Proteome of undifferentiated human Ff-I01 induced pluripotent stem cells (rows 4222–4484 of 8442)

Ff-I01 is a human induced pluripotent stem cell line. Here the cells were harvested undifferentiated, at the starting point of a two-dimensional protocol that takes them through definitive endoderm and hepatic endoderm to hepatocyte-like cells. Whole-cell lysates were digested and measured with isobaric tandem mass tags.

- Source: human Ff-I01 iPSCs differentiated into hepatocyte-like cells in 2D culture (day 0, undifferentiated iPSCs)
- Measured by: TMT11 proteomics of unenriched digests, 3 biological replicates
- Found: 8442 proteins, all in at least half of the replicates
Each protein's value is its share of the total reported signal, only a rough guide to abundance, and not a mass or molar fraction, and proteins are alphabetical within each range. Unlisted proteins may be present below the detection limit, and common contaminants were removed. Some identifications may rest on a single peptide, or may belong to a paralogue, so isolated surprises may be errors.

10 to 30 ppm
gene,description
ABCD1,ATP-binding cassette sub-family D member 1
ABHD16A,Abhydrolase domain-containing protein 16A
ABI2,Abl interactor 2
ACADS,"Short-chain specific acyl-CoA dehydrogenase, mitochondrial"
ACBD7,Acyl-CoA-binding domain-containing protein 7
ACSS2,"Acetyl-coenzyme A synthetase, cytoplasmic"
ADNP2,Activity-dependent neuroprotector homeobox protein 2
AGTPBP1,Cytosolic carboxypeptidase 1
AJUBA,LIM domain-containing protein ajuba
AKT1,RAC-alpha serine/threonine-protein kinase
AKT2,non-specific serine/threonine protein kinase
ALG11,"GDP-Man:Man(3)GlcNAc(2)-PP-Dol alpha-1,2-mannosyltransferase"
ALKBH5,RNA demethylase ALKBH5
APTX,Aprataxin
ARHGAP21,Rho GTPase-activating protein 21
ARHGAP5,Rho GTPase-activating protein 5
ARHGEF10,Rho guanine nucleotide exchange factor 10
ATAD3B,ATPase family AAA domain-containing protein 3B
ATP5MF,"ATP synthase F(0) complex subunit f, mitochondrial"
ATR,Serine/threonine-protein kinase ATR
B4GALT4,"Beta-1,4-galactosyltransferase 4"
BCL2L1,Bcl-2-like protein 1
BRD9,Bromodomain-containing protein 9
BRIP1,Fanconi anemia group J protein
BUD23,18S rRNA (guanine-N(7))-methyltransferase
C1orf122,Uncharacterized protein C1orf122
C2CD5,C2 domain-containing protein 5
C2orf49,Ashwin
C8orf82,UPF0598 protein C8orf82
CACHD1,VWFA and cache domain-containing protein 1
CALB1,Calbindin
CAMSAP1,Calmodulin-regulated spectrin-associated protein 1
CANT1,Soluble calcium-activated nucleotidase 1
CC2D1B,Coiled-coil and C2 domain-containing protein 1B
CCDC9,Coiled-coil domain-containing protein 9
CCNT2,Cyclin-T2
CDC20,Cell division cycle protein 20 homolog
CDC42BPG,Serine/threonine-protein kinase MRCK gamma
CDCA5,Sororin
CDK5RAP1,Mitochondrial tRNA methylthiotransferase CDK5RAP1
CEP131,Centrosomal protein of 131 kDa
CEP85,Centrosomal protein of 85 kDa
CHRAC1,Chromatin accessibility complex protein 1
CKS2,Cyclin-dependent kinases regulatory subunit 2
CNOT4,CCR4-NOT transcription complex subunit 4
COBL,Protein cordon-bleu
COPS7A,COP9 signalosome complex subunit 7a
CORO1A,Coronin-1A
COX20,"Cytochrome c oxidase assembly protein COX20, mitochondrial"
CREBBP,CREB-binding protein
CRELD2,Protein disulfide isomerase CRELD2
CUEDC2,CUE domain-containing protein 2
CUTC,Copper homeostasis protein cutC homolog
CYP27A1,"Sterol 26-hydroxylase, mitochondrial"
DCP2,m7GpppN-mRNA hydrolase
DDR1,Epithelial discoidin domain-containing receptor 1
DDX49,Probable ATP-dependent RNA helicase DDX49
DGKZ,Diacylglycerol kinase zeta
DHRS2,"Dehydrogenase/reductase SDR family member 2, mitochondrial"
DIPK2A,Divergent protein kinase domain 2A
DMAC2,Distal membrane-arm assembly complex protein 2
DNAJC17,DnaJ homolog subfamily C member 17
DSCR3,Down syndrome critical region protein 3
DYRK1A,Dual specificity tyrosine-phosphorylation-regulated kinase 1A
E2F4,Transcription factor E2F4
EIF4EBP2,Eukaryotic translation initiation factor 4E-binding protein 2
ELP5,Elongator complex protein 5
ENPP4,Bis(5'-adenosyl)-triphosphatase ENPP4
EOGT,EGF domain-specific O-linked N-acetylglucosamine transferase
EPHB2,Receptor protein-tyrosine kinase
EPHX2,Bifunctional epoxide hydrolase 2
ERG28,Ergosterol biosynthetic protein 28 homolog
ERI1,3'-5' exoribonuclease 1
EXT2,Exostosin-2
FAM20B,Glycosaminoglycan xylosylkinase
FAM234A,Protein FAM234A
FAM91A1,Protein FAM91A1
FCHO2,F-BAR domain only protein 2
FCHSD1,F-BAR and double SH3 domains protein 1
FDX2,"Ferredoxin-2, mitochondrial"
FIS1,Mitochondrial fission 1 protein
FKBP11,Peptidyl-prolyl cis-trans isomerase
FLRT3,Leucine-rich repeat transmembrane protein FLRT3
FNDC3A,Fibronectin type-III domain-containing protein 3A
FNTB,Protein farnesyltransferase subunit beta
FRMD8,FERM domain-containing protein 8
FUCA1,Tissue alpha-L-fucosidase
FUNDC2,FUN14 domain-containing protein 2
FZD7,Frizzled-7
GDAP2,Ganglioside-induced differentiation-associated protein 2
GLT8D1,Glycosyltransferase 8 domain-containing protein 1
GNG5,Guanine nucleotide-binding protein G(I)/G(S)/G(O) subunit gamma-5
GPR107,Protein GPR107
GSTA4,Glutathione S-transferase A4
GTF2IRD1,General transcription factor II-I repeat domain-containing protein 1
GTF3C6,General transcription factor 3C polypeptide 6
GUK1,Guanylate kinase
GYG1,Glycogenin-1
H1-2,Histone H1.2
HEATR6,HEAT repeat-containing protein 6
HIF1AN,Hypoxia-inducible factor 1-alpha inhibitor
HOOK2,Protein Hook homolog 2
HPS6,BLOC-2 complex member HPS6
IFT74,Intraflagellar transport protein 74 homolog
IGF1R,Tyrosine-protein kinase receptor
IMPA2,Inositol monophosphatase 2
IMPDH1,Inosine-5-monophosphate dehydrogenase
INTS12,Integrator complex subunit 12
INTS8,Integrator complex subunit 8
ITCH,E3 ubiquitin-protein ligase Itchy homolog
ITPR2,"Inositol 1,4,5-trisphosphate-gated calcium channel ITPR2"
KANK2,KN motif and ankyrin repeat domain-containing protein 2
KCTD14,BTB/POZ domain-containing protein KCTD14
KIAA1211,Capping protein inhibiting regulator of actin dynamics
KIAA2013,Uncharacterized protein KIAA2013
KIF3A,Kinesin-like protein
KLHDC4,Kelch domain-containing protein 4
LDB1,LIM domain-binding protein 1
LDLR,Low-density lipoprotein receptor
LEFTY1,Left-right determination factor 1
LENG8,Leukocyte receptor cluster member 8
LGALS3,Galectin-3
LRIG1,Leucine-rich repeats and immunoglobulin-like domains protein 1
LRIG3,Leucine-rich repeats and immunoglobulin-like domains protein 3
LZTS2,Leucine zipper putative tumor suppressor 2
MAEA,Macrophage erythroblast attacher
MAN1A2,"Mannosyl-oligosaccharide 1,2-alpha-mannosidase IB"
MAPK7,Mitogen-activated protein kinase 7
MBOAT7,Membrane-bound acylglycerophosphatidylinositol O-acyltransferase MBOAT7
MCAT,"Malonyl-CoA-acyl carrier protein transacylase, mitochondrial"
MED16,Mediator of RNA polymerase II transcription subunit 16
MED18,Mediator of RNA polymerase II transcription subunit 18
MELK,Maternal embryonic leucine zipper kinase
METTL17,"Ribosome assembly protein METTL17, mitochondrial"
METTL7A,Methyltransferase-like protein 7A
MGAT2,"Alpha-1,6-mannosyl-glycoprotein 2-beta-N-acetylglucosaminyltransferase"
MGST3,Microsomal glutathione S-transferase 3
MICU1,"Calcium uptake protein 1, mitochondrial"
MLYCD,"Malonyl-CoA decarboxylase, mitochondrial"
MPP2,MAGUK p55 subfamily member 2
MRPS12,Small ribosomal subunit protein uS12m
MRPS14,Small ribosomal subunit protein uS14m
MRPS33,"28S ribosomal protein S33, mitochondrial"
MTIF2,"Translation initiation factor IF-2, mitochondrial"
MTMR14,"Phosphatidylinositol-3,5-bisphosphate 3-phosphatase MTMR14"
MTMR9,Myotubularin-related protein 9
MYO5A,Unconventional myosin-Va
N4BP1,NEDD4-binding protein 1
NAA20,N-alpha-acetyltransferase 20
NCAPG2,Condensin-2 complex subunit G2
NCKIPSD,NCK-interacting protein with SH3 domain
NDRG2,Protein NDRG2
NEO1,Neogenin
NEU1,Sialidase-1
NEXN,Nexilin
NKIRAS2,NF-kappa-B inhibitor-interacting Ras-like protein 2
NMNAT1,Nicotinamide/nicotinic acid mononucleotide adenylyltransferase 1
NOL8,Nucleolar protein 8
NPEPL1,Probable aminopeptidase NPEPL1
NRF1,Nuclear respiratory factor 1
NSUN6,tRNA (cytosine(72)-C(5))-methyltransferase NSUN6
NUBPL,Iron-sulfur cluster transfer protein NUBPL
OXNAD1,Oxidoreductase NAD-binding domain-containing protein 1
PAFAH1B2,Platelet-activating factor acetylhydrolase IB subunit alpha2
PAPOLG,Poly(A) polymerase gamma
PARG,Poly(ADP-ribose) glycohydrolase
PAXX,Protein PAXX
PBX2,Pre-B-cell leukemia transcription factor 2
PDCD2L,Programmed cell death protein 2-like
PDE6D,"Retinal rod rhodopsin-sensitive cGMP 3',5'-cyclic phosphodiesterase subunit delta"
PDF,"Peptide deformylase, mitochondrial"
PDP1,"[Pyruvate dehydrogenase [acetyl-transferring]]-phosphatase 1, mitochondrial"
PECR,Peroxisomal trans-2-enoyl-CoA reductase
PEG10,Retrotransposon-derived protein PEG10
PGGT1B,Geranylgeranyl transferase type-1 subunit beta
PIEZO1,Piezo-type mechanosensitive ion channel component 1
PLCH1,"1-phosphatidylinositol 4,5-bisphosphate phosphodiesterase eta-1"
PLEKHA7,Pleckstrin homology domain-containing family A member 7
POLE2,DNA polymerase epsilon subunit 2
POLI,DNA polymerase iota
POLR3F,DNA-directed RNA polymerase III subunit RPC6
POLR3G,DNA-directed RNA polymerase III subunit RPC7
PPP1R12B,Protein phosphatase 1 regulatory subunit 12B
PRMT9,Protein arginine N-methyltransferase 9
PRPF18,Pre-mRNA-splicing factor 18
PRR14L,Protein PRR14L
PVR,Poliovirus receptor
PYCARD,Apoptosis-associated speck-like protein containing a CARD
RAB43,Ras-related protein Rab-43
RAB4B,Ras-related protein Rab-4B
RAB6B,Ras-related protein Rab-6B
RABGAP1L,Rab GTPase-activating protein 1-like
RABGEF1,Rab5 GDP/GTP exchange factor
RAD51,DNA repair protein RAD51 homolog 1
RASA1,Ras GTPase-activating protein 1
RBCK1,RanBP-type and C3HC4-type zinc finger-containing protein 1
RBM24,RNA-binding protein 38
RBMX2,"RNA-binding motif protein, X-linked 2"
REL,Proto-oncogene c-Rel
RELL1,RELT-like protein 1
RER1,Protein RER1
RIOK2,Serine/threonine-protein kinase RIO2
RNF113A,E3 ubiquitin-protein ligase RNF113A
RNF25,E3 ubiquitin-protein ligase RNF25
RPUSD2,Pseudouridylate synthase RPUSD2
RSL24D1,Probable ribosome biogenesis protein RLP24
RXRA,Retinoic acid receptor RXR-alpha
SDF2,Stromal cell-derived factor 2
SEC61B,Protein transport protein Sec61 subunit beta
SEMA4C,Semaphorin-4C
SERPINE2,Glia-derived nexin
SFT2D3,Vesicle transport protein SFT2C
SH3BGRL2,SH3 domain-binding glutamic acid-rich-like protein 2
SIRT3,"NAD-dependent protein deacetylase sirtuin-3, mitochondrial"
SLC12A4,Solute carrier family 12 member 4
SLC12A9,Solute carrier family 12 member 9
SLC25A15,Mitochondrial ornithine transporter 1
SLC27A4,Long-chain fatty acid transport protein 4
SLC29A1,Equilibrative nucleoside transporter 1
SLC38A10,Solute carrier family 38 member 10
SNX25,Sorting nexin-25
SORBS2,Sorbin and SH3 domain-containing protein 2
SPAST,Spastin
SPINDOC,Spindlin interactor and repressor of chromatin-binding protein
SSBP3,Single-stranded DNA-binding protein 3
STX18,Syntaxin-18
STX6,Syntaxin-6
STX7,Syntaxin-7
SULT1A3,Sulfotransferase 1A3
TAOK2,Serine/threonine-protein kinase TAO2
TBP,TATA-box-binding protein
THAP11,THAP domain-containing protein 11
TIMM21,Mitochondrial import inner membrane translocase subunit Tim21
TMX2,Thioredoxin-related transmembrane protein 2
TOM1L1,TOM1-like protein 1
TOR1AIP2,Torsin-1A-interacting protein 2
TPBG,Trophoblast glycoprotein
TRIM26,Tripartite motif-containing protein 26
TRIO,Triple functional domain protein
TSC22D4,TSC22 domain family protein 4
TUT7,Terminal uridylyltransferase 7
TYRO3,Receptor protein-tyrosine kinase
UBE2L6,Ubiquitin/ISG15-conjugating enzyme E2 L6
UBR1,E3 ubiquitin-protein ligase UBR1
UQCC1,Ubiquinol-cytochrome c reductase complex assembly factor 1
URI1,Unconventional prefoldin RPB5 interactor 1
USF1,Upstream stimulatory factor 1
USP13,Ubiquitin carboxyl-terminal hydrolase 13
VANGL2,Vang-like protein 2
VARS2,"Valine--tRNA ligase, mitochondrial"
VPS13C,Intermembrane lipid transfer protein VPS13C
VRK2,Serine/threonine-protein kinase VRK2
WARS2,"Tryptophan--tRNA ligase, mitochondrial"
WASH3P,Putative WAS protein family homolog 3
WDR37,WD repeat-containing protein 37
WDR91,WD repeat-containing protein 91
WNK3,Serine/threonine-protein kinase WNK3
YBEY,Endoribonuclease YbeY
YEATS2,YEATS domain-containing protein 2
YIPF3,Protein YIPF3
ZFYVE21,Zinc finger FYVE domain-containing protein 21
ZNF813,Zinc finger protein 813
ZWINT,Outer kinetochore KNL1 complex subunit ZWINT